== VIT_12s0028g01600, AAA+ ATPase domain-containing protein, Vitis vinifera ==

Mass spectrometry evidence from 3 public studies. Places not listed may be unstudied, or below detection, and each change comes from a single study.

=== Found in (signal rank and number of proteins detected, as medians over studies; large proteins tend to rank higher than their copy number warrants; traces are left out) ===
• leaf	no. 56 of 2900 (1 study)
• leaf (Vitis vinifera with Grapevine red blotch virus)	no. 61 of 3000 (1 study)
• young leaf	no. 69 of 2400 (1 study)
• young leaf (Vitis vinifera with Grapevine red blotch virus)	no. 75 of 2400 (1 study)
• berry mesocarp	no. 130 of 1400 (1 study)
• leaf petiole (Vitis vinifera with Grapevine red blotch virus)	no. 290 of 4000 (1 study)
• leaf petiole	no. 300 of 3900 (1 study)
• berry skin	no. 510 of 1000 (1 study)
• berry skin (Vitis vinifera with Vitis berlandieri with Vitis riparia)	no. 630 of 1000 (1 study)

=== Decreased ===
• berry mesocarp of Niagara Rosada grapevine; post-veraison vs pre-veraison: 2.8× (n=3)
• berry mesocarp of Niagara Rosada grapevine; post-veraison vs veraison: 2.2× (n=3)